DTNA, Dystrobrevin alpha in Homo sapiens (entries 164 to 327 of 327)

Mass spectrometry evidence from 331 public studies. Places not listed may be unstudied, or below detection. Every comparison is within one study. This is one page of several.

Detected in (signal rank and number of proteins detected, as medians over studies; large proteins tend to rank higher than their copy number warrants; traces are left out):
* MCF7 cells	rank 4300 of 7200 (9 studies, middle half 4200 to 4700)
* OVCAR-3 cells	rank 4800 of 8700 (2 studies, 4000 to 5700)
* T47D cells	rank 4200 of 6400 (2 studies, 3900 to 4400)
* MRC-5 cells (Homo sapiens with Simian adenovirus Y25 with Severe acute respiratory syndrome coronavirus 2)	rank 4000 of 5900 (1 study)
* 293T cells	rank 4600 of 7600 (1 study)
* MRC-5 cells	rank 4100 of 5900 (1 study)
* 293T cells (Homo sapiens with Severe acute respiratory syndrome coronavirus 2)	rank 4600 of 7600 (1 study)
* NCI-H929 cells	rank 4900 of 8500 (1 study)
* LPS141 cells	rank 4400 of 6600 (1 study)
* Huh7 cells (Homo sapiens with Severe acute respiratory syndrome coronavirus 2)	rank 4700 of 7600 (1 study)
* SKM-1 cells	rank 4200 of 6000 (1 study)
* OCI-AML2 cells	rank 4200 of 6100 (1 study)
* tumor	rank 4300 of 6200 (1 study)
* cancer cell lines	rank 4700 of 7300 (1 study)
* IMR-90 cells	rank 5100 of 8500 (1 study)
* iPSC-derived macrophages	rank 4800 of 7200 (2 studies, 3500 to 6100)
* hTERT RPE-1 cells	rank 4800 of 7100 (1 study)
* U2OS cells	rank 5300 of 8700 (3 studies, 3700 to 6400)
* MDA-MB-231 cells	rank 5300 of 8600 (2 studies, 5200 to 5300)
* PC-3 cells	rank 5200 of 8300 (2 studies)
* KCNR cells	rank 5400 of 8700 (1 study)
* colorectal tumor	rank 5800 of 10000 (1 study)
* BT-549 cells	rank 4900 of 7000 (1 study)
* MM.1S cells	rank 5300 of 8300 (1 study)
* Mast97 cells	rank 5600 of 8700 (1 study)
* HCT116 cells	rank 5500 of 8300 (1 study)
* MAST109 cells	rank 5900 of 8700 (1 study)
* LS180 cells	rank 6600 of 11000 (1 study)

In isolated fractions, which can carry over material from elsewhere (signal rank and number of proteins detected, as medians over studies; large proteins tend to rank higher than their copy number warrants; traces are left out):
* prefrontal cortex, extracellular vesicles	rank 200 of 820 (1 study)
* hippocampus, RIPA buffer extract	rank 660 of 4200 (1 study)
* HEK293 cells, polysome fractions 11-20	rank 500 of 2300 (1 study)
* hippocampus, lysis buffer extract	rank 700 of 4300 (1 study)
* retinal pigment epithelium, mitochondria-enriched fraction	rank 750 of 4100 (1 study)
* HEK293T cells, extracellular vesicles	rank 760 of 4200 (1 study)
* ARPE-19 cells, early endosomes	rank 610 of 2600 (1 study)
* iPSC-derived motor neurons, synaptosomes	rank 780 of 3300 (1 study)
* spinal cord, synaptoneurosomes	rank 1400 of 5500 (1 study)
* retina, lysis buffer extract	rank 1300 of 4400 (1 study)
* glioblastoma cells, mitochondria-associated membranes	rank 1900 of 7500 (1 study)

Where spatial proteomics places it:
* mitochondrion (UniProt gives cytoplasm and synapse)	NCI-H1975 cells
* plasma membrane	NCI-H322 cells
* actin cytoskeleton	HEK293 cells

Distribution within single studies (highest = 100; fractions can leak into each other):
* prostate cancer cell lines 100, biliary tract cancer cell lines 100, central nervous system cancer cell lines 96, liver cancer cell lines 94, down to autonomic ganglia cancer cell lines 40
* BT-549 cells 100, MCF7 cells 95, HCC1954 cells 89, HCC1187 cells 77, down to SK-BR-3 cells 32
* MCF7 cells 100, T47D cells 76, SUM149PT cells 63, HCC1143 cells 45, down to CAL-51 cells 32
* HCC2157 cells 100, HCC1599 cells 75, BT-549 cells 67, MDA-MB-453 cells 64, down to MDA-MB-468 cells 24
* induced pluripotent stem cells 100, embryoid bodies 93, foreskin fibroblasts 54
* embryoid bodies 100, embryonic stem cells 68, foreskin fibroblasts 51
* Huh7 cells 100, HepG2 cells 79, HuH-1 cells 63, Hep3B cells 58, down to PLC/PRF/5 cells 2
* Huh7 cells 100, HepG2 cells 78, HuH-1 cells 63, Hep3B cells 58, down to PLC/PRF/5 cells 2

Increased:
* 6 Gy irradiation (48 h) vs untreated, in PBRM1 knockout cells, in human 1BR3-hTERT immortalized fibroblasts: 2× (n=2)
* hESC-macrophage engraftment vs no macrophages, day 3, in engineered cardiac microtissues from human embryonic stem cell-derived cardiomyocytes and fibroblasts: 1.6× (n=7)
* directed maturation protocol vs serum-free protocol, in human pluripotent stem cell-derived cardiac organoids: 1.6× (n=4)
* cortical organoids (BrainPhys medium) vs undifferentiated iPSCs, in 10-week cortical organoids differentiated from human induced pluripotent stem cells vs human induced pluripotent stem cells (UCLiOO017-A-1 line): 1.8× (n=3)
* 30 days of differentiation vs undifferentiated stem cells, in human neocortex-derived neuroepithelial stem cell cultures: 5.8× (n=3)
* 60 days of differentiation vs undifferentiated stem cells, in human neocortex-derived neuroepithelial stem cell cultures: 5.2× (n=3)
* 90 days of differentiation vs undifferentiated stem cells, in human neocortex-derived neuroepithelial stem cell cultures: 11× (n=3)
* 120 days of differentiation vs undifferentiated stem cells, in human neocortex-derived neuroepithelial stem cell cultures: 1.9× (n=2)
* embryoid body differentiation vs undifferentiated stem cells, in embryoid bodies differentiated from human H9 embryonic stem cells vs human H9 embryonic stem cells: 1.4× (n=3)
* DAP5 shRNA knockdown vs non-targeting shRNA, in human H9 embryonic stem cells grown on Matrigel after passage on mouse feeder fibroblasts: 2.7× (n=4)
* TIMMDC1 knockout vs wild type, in human HEK293T cells: 1.7× (n=3)
* ATP5PD knockout vs wild type, in human HEK293T cells: 1.5× (n=3)
* HNF4A DNA-binding domain deletion vs wild type, at day 9, in hepatic progenitor cells (day 9 of differentiation) derived from human embryonic stem cells: quantified only in Day 9 DBD mutant (n=4)
* HNF4A SUMO consensus motif mutant (K365R, D367A) vs wild type, at day 9, in hepatic progenitor cells (day 9 of differentiation) derived from human embryonic stem cells: quantified only in Day 9 SUMO mutant (n=4)
* replicative senescent vs proliferative, both ATP-supplemented, in NP-40-insoluble fraction of human IMR90 lung fibroblasts: 1.5× (n=4)
* Inflachromene (5 days) vs untreated, in proliferative early-passage human IMR90 lung fibroblasts: 2.7× (n=3)
* DMAG-17 (3 days) vs untreated, in proliferative early-passage human IMR90 lung fibroblasts: 2× (n=3)
* induced hepatocytes vs iPSCs, both control, in induced hepatocytes differentiated from human iPSCs in culture vs human induced pluripotent stem cells: 4× (n=5)
* 9 days of differentiation vs undifferentiated iPSCs, in human iPSC-derived NGN2-induced glial-free excitatory neurons (igNeurons) differentiated from iPSCs: 2.8× (n=3)
* day 15 vs day 9 of differentiation, in human iPSC-derived NGN2-induced glial-free excitatory neurons (igNeurons) differentiated from iPSCs: 1.7× (n=3)
* day 40 neurons vs undifferentiated iPSCs, in human iPSC-derived NGN2-induced glial-free excitatory neurons (igNeurons) differentiated from iPSCs: 11× (n=3)
* day 7 of neuronal induction vs undifferentiated iPSCs, in human iPSC-derived cells carrying doxycycline-inducible NGN2, cultured feeder-free: 2.9× (n=3)
* day 14 of neuronal induction vs undifferentiated iPSCs, in human iPSC-derived cells carrying doxycycline-inducible NGN2, cultured feeder-free: 2.7× (n=3)
* day 60 vs day 5 of maturation, wild type, in human iPSC-derived cardiomyocytes: 11× (n=3)
* day 60 vs day 5 of maturation, cTnC D65A mutant, in human iPSC-derived cardiomyocytes: 15× (n=3)
* day 28 of neuronal differentiation vs undifferentiated iPSCs, in human KOLF2.1J iPSCs differentiated into neurons in culture: 1.6× (n=5)
* day 7 of differentiation vs day 0 iPSCs, in human Ff-I01 iPSCs differentiated into hepatocyte-like cells in 2D culture: 1.4× (n=3)
* day 11 of differentiation vs day 0 iPSCs, in human Ff-I01 iPSCs differentiated into hepatocyte-like cells in 2D culture: 1.6× (n=3)
* day 13 of differentiation vs day 0 iPSCs, in human Ff-I01 iPSCs differentiated into hepatocyte-like cells in 2D culture: 2.5× (n=3)
* day 17 of differentiation vs day 0 iPSCs, in human Ff-I01 iPSCs differentiated into hepatocyte-like cells in 2D culture: 5.6× (n=2)
* day 21 of differentiation vs day 0 iPSCs, in human Ff-I01 iPSCs differentiated into hepatocyte-like cells in 2D culture: 5.6× (n=3)
* erdafitinib-resistant vs parental, in human JMSU1 bladder cancer cells: 2× (n=3)
* differentiation day 1 (24 h) vs proliferating myoblasts (day -1), in immortalized human KM155C25 skeletal muscle satellite cells: 1.4× (n=3)
* differentiation day 2 (48 h) vs proliferating myoblasts (day -1), in immortalized human KM155C25 skeletal muscle satellite cells: 1.6× (n=3)
* differentiation day 3 (72 h) vs proliferating myoblasts (day -1), in immortalized human KM155C25 skeletal muscle satellite cells: 2.9× (n=3)
* differentiation day 4 (96 h) vs proliferating myoblasts (day -1), in immortalized human KM155C25 skeletal muscle satellite cells: 4.5× (n=3)
* hepatocellular carcinoma tumor vs adjacent non-tumor tissue, in liver tissue from patients with hepatocellular carcinoma: 3.7× (n=124)
* TGFb vs serum-free medium alone, in human LX2 hepatic stellate cells: 2× (n=3)
* palbociclib (7 days) vs DMSO, in serum-containing medium, in human MDA-MB-231 breast cancer cells: 1.9× (n=2)
* palbociclib (7 days) vs DMSO, serum-free medium for the last 24 h, in human MDA-MB-231 breast cancer cells: 2× (n=3)
* day 10 vs day 1 of differentiation, with IGF1, in primary human myotubes differentiated in culture from skeletal muscle myoblasts in serum-free medium: 11× (n=4)
* pancreatoblastoma vs normal, in formalin-fixed paraffin-embedded pancreas tissue from people: 2.7× (n=9)
* day 3 vs day 0 of neuronal induction, 2D culture, in human ReNcell neural stem cells differentiated into neurons: 1.9× (n=2)
* day 8 vs day 0 of neuronal induction, 2D culture, in human ReNcell neural stem cells differentiated into neurons: 3.4× (n=2)
* day 18 vs day 0 of neuronal induction, 2D culture, in human ReNcell neural stem cells differentiated into neurons: 4.4× (n=2)
* day 3 vs day 0 of neuronal induction, 3D culture, in human ReNcell neural stem cells differentiated into neurons: 2× (n=2); this study has 2 more such comparisons
* 10 µM TBBPA vs DMSO (8 days), in in vitro differentiated human SGBS adipocytes: 3.4× (n=4)
* retinoic acid in 10% FBS for 6 days vs undifferentiated, in human SH-SY5Y neuroblastoma cells: 2.3× (n=3)
* retinoic acid then retinoic acid plus TPA in 10% FBS for 6 days vs undifferentiated, in human SH-SY5Y neuroblastoma cells: 2.2× (n=3)
* 8 days vs 0 min of differentiation, in human pluripotent stem cells differentiating into cerebral organoids: 1.4× (n=4)
* FB23-2 (8 µM, 24 h) vs DMSO, in patient-derived SU-DIPGXIII diffuse midline glioma cells: 1.6× (n=3)
* semantic dementia vs non-demented controls, in laser-microdissected grey matter of temporal cortex from human post-mortem brain: 1.5× (n=22)
* TBXT-inhibiting DARPin D4 vs control DARPin E3_5, both with non-targeting sgRNA, in human UM-Chor1 chordoma cells expressing Cas9: quantified only in TBXT inhibition (n=3)
* aging vs control, in human WI-38 fibroblast cells: 1.6×

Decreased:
* adrenocortical tumour vs normal adrenal tissue, in adrenal gland tissue from children: 2.1× (n=32)
* triple-negative breast tumor vs matched adjacent non-tumor tissue, in surgically resected breast tissue from patients with triple-negative breast cancer: 1.9× (n=9)
* colorectal cancer tumor vs adjacent normal tissue, in colon tissue from colorectal cancer patients: 2.9× (n=45)
* FBL knockdown vs scrambled control, 96 h, in cultured human cells: 1.3× (n=3)
* neoplastic parenchyma vs histologically healthy acinar parenchyma, in microdissected parenchymal regions of pancreas from pancreatic ductal adenocarcinoma patients: 4.6× (n=9)
* MG132 vs DMSO in complete medium, in human HEK293T cells: 1.7× (n=4)
* MLN4924 vs DMSO in complete medium, in human HEK293T cells: 1.6× (n=4)
* MG132 vs DMSO in cysteine-free medium, in human HEK293T cells: 1.6× (n=4)
* MLN4924 vs DMSO in cysteine-free medium, in human HEK293T cells: 1.9× (n=4)
* day 1 vs day 0 of neuronal differentiation, in H9 human embryonic stem cells differentiating into induced neurons by NGN2 induction: 1.9× (n=2)
* day 2 vs day 0 of neuronal differentiation, in H9 human embryonic stem cells differentiating into induced neurons by NGN2 induction: 2.5× (n=2)
* day 4 vs day 0 of neuronal differentiation, in H9 human embryonic stem cells differentiating into induced neurons by NGN2 induction: 2.9× (n=2)
* day 6 vs day 0 of neuronal differentiation, in H9 human embryonic stem cells differentiating into induced neurons by NGN2 induction: 3.3× (n=2); this study has 3 more such comparisons
* iPSC 201B7 vs parental dermal fibroblasts, in human induced pluripotent stem cells 201B7 vs human dermal fibroblasts HDF1388 in culture: 1.6× (n=3)
* aneurysm tissue without thrombus vs control aorta, in infrarenal abdominal aorta tissue from human adults: 3.4× (n=5)
* day 17 of differentiation vs day 0, in human induced pluripotent stem cells differentiated into keratinocytes in culture: 2.6× (n=5)
* HSV-1 (MOI 0.1, 5 days) vs mock infection, in human iPSC-derived (KOLF2.1J) neurons differentiated for 21 days: 1.6× (n=3)
* HSV-1 (MOI 1, 5 days) vs mock infection, in human iPSC-derived (KOLF2.1J) neurons differentiated for 21 days: 1.7× (n=3)
* day 34 vs day 22 of differentiation, in kidney organoids differentiated from human induced pluripotent stem cells: 2.1× (n=3)
* long-term estrogen-deprived (LTED) vs parental, both serum-starved and unstimulated, in human MCF7 breast cancer cells: 1.8× (n=3)
* 100 nM crenolanib vs DMSO control, in human MOLM-14 acute myeloid leukemia cells: 1.4× (n=3)
* crenolanib plus HPI-1 combination vs DMSO control, in human MOLM-14 acute myeloid leukemia cells: 1.4× (n=3)
* 100 nM crenolanib vs DMSO control, in extracellular vesicles secreted by human MOLM-14 acute myeloid leukemia cells: 2.1× (n=3)
* 10 nM crenolanib plus 50 nM HPI-1 vs DMSO control, in extracellular vesicles secreted by human MOLM-14 acute myeloid leukemia cells: 2× (n=3)
* day 120 vs day 40 in hSYN1::dTomato+ neurons, in hSYN1::dTomato-positive cells FACS-sorted from telencephalic organoids grown from human H9 dual reporter stem cells: 1.5× (n=3)
* pancreatic ductal adenocarcinoma vs normal, in formalin-fixed paraffin-embedded pancreas tissue from people: quantified only in normal (n=9)
* day 59 duct-like organoids vs day 13 pancreatic progenitors, in pancreatic cells differentiated in vitro from human embryonic stem cell line HUES8: 1.9× (n=3)
* 48 h after enzymatic dissociation vs undissociated monolayer, in human induced pluripotent stem cell-derived retinal pigment epithelium monolayers: 1.7× (n=3)

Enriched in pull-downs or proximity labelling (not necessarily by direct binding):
* EPHB6-BirA*-FLAG pull-down vs YFP-BirA*-FLAG control, in streptavidin pull-downs from human Flp-In T-REx HEK293 cells expressing BirA* fusion proteins, treated with tetracycline and biotin: quantified only in EPHB6 bait (n=3)
* APEX2-CFTR WT pull-down vs non-transfected cells, in streptavidin pull-downs of biotinylated proteins from human HEK293 cells: quantified only in APEX2-CFTR WT (n=3)
* TurboID-CFTR WT pull-down vs non-transfected cells, in streptavidin pull-downs of biotinylated proteins from human HEK293 cells: quantified only in TurboID-CFTR WT (n=4)
* LYN-miniTurbo pull-down vs GFP-miniTurbo, both DMSO, in streptavidin pull-downs of miniTurbo proximity labelling in human Flp-In T-REx 293 cells: 5.1× (n=3)
* miniTurbo-CSNK1G1 (30 min biotin) vs miniTurbo-V5 alone (60 min biotin), in streptavidin pull-downs from human HEK293T cells: quantified only in CK1γ1 bait (n=3)
* miniTurbo-CSNK1G3 (30 min biotin) vs miniTurbo-V5 alone (60 min biotin), in streptavidin pull-downs from human HEK293T cells: quantified only in CK1γ3 bait (n=3)
* EPHA2-BirA*-FLAG BioID vs YFP-BirA*-FLAG control, in streptavidin pull-downs from human HEK293 T-REx cells expressing BirA*-FLAG fusions, induced with tetracycline and treated with biotin: 15× (n=3)
* anti-BOLL pull-down vs IgG control pull-down, in immunoprecipitates from oocyte-like cells differentiated from human H9 embryonic stem cells with BMP4 and BOLL overexpression: quantified only in anti-BOLL (n=2)
* surface-biotinylated capture vs control capture, normoxia, in streptavidin pull-downs from human U87MG glioma cells: 4.4× (n=3)
* endocytosed biotinylated capture vs control capture, normoxia, in streptavidin pull-downs from human U87MG glioma cells: 3.1× (n=3)

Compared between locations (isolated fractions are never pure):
* density fraction 4 (endo-lysosomal-enriched EVs) vs fraction 1 (plasma membrane-enriched EVs), in extracellular vesicles isolated by density gradient from postmortem brain tissue of individuals with Alzheimer's disease: 3.1× higher (n=8)
* fibroblasts vs iPSCs, in Homo sapiens: 1.8× lower (n=3)
* foreskin fibroblasts vs H9 embryonic stem cells, in Homo sapiens: 1.3× lower (n=3)
* nuclear vs cytoplasmic fraction, mock-infected, in Homo sapiens foreskin fibroblasts: 9.3× higher (n=3)
* nuclear fraction vs cytoplasmic fraction, in Homo sapiens HEK293F cells: 2.5× higher (n=4)
* HepG2 cells vs PH5CH hepatocytes, in Homo sapiens: 8.2× higher (n=3)
* islets vs exocrine tissue, non-pregnant, in Homo sapiens: 2.8× lower (n=6)
* whole adipose tissue vs stromal vascular fraction, in Homo sapiens: 1.8× higher (n=7)

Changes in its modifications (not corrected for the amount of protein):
* K305 ubiquitylation (GlyGly on lysine) (Q9Y4J8): atrial fibrillation vs sinus rhythm, in left atrial appendage tissue of patients undergoing cardiac valve surgery: 1.8× higher (n=3)
* K7 ubiquitylation (GlyGly on lysine) (Q9Y4J8): atrial fibrillation vs sinus rhythm, in left atrial appendage tissue of patients undergoing cardiac valve surgery: 15× higher (n=3)
* S560 phosphorylation (Q9Y4J8): 1 day vs 0 min of differentiation, in human pluripotent stem cells differentiating into cerebral organoids: 1.3× lower (n=4)
* S560 phosphorylation (Q9Y4J8): 4 days vs 0 min of differentiation, in human pluripotent stem cells differentiating into cerebral organoids: 1.6× lower (n=4)
* S560 phosphorylation (Q9Y4J8): 8 days vs 0 min of differentiation, in human pluripotent stem cells differentiating into cerebral organoids: 2.2× higher (n=4)
* S637 phosphorylation (Q9Y4J8): DYRK1A(WT)-SFB overexpression vs parental, in human RPE-1 retinal pigment epithelial cells: 2.1× higher (n=4)
* S637 phosphorylation (Q9Y4J8): kinase-dead DYRK1A(K188R)-SFB vs wild-type DYRK1A-SFB overexpression, in human RPE-1 retinal pigment epithelial cells: 1.8× lower (n=4)
* S641 phosphorylation (Q9Y4J8): DYRK1B-SFB overexpression (doxycycline, 36 h) vs DYRK1B control line, in human RPE1 epithelial cells: 1.6× higher (n=2)
* S641 phosphorylation (Q9Y4J8): kinase-dead DYRK1A(K188R)-SFB vs wild-type DYRK1A-SFB overexpression, in human RPE-1 retinal pigment epithelial cells: 1.8× lower (n=4)
* S662 phosphorylation (Q9Y4J8): MRTX1257 (24 h) vs DMSO, in human NCI-H358 lung cancer cells: 1.6× lower (n=4)
* S662 phosphorylation (Q9Y4J8): USP7 inhibitor (2 h) vs untreated, in human retinal pigment epithelial cells: 1.4× higher (n=3)
* S662 phosphorylation (Q9Y4J8): DYRK1A(WT)-SFB overexpression vs parental, in human RPE-1 retinal pigment epithelial cells: 1.3× higher (n=4)
* S662 phosphorylation (Q9Y4J8): 1 day vs 0 min of differentiation, in human pluripotent stem cells differentiating into cerebral organoids: 1.3× lower (n=4)
* S662 phosphorylation (Q9Y4J8): 4 days vs 0 min of differentiation, in human pluripotent stem cells differentiating into cerebral organoids: 1.7× lower (n=4)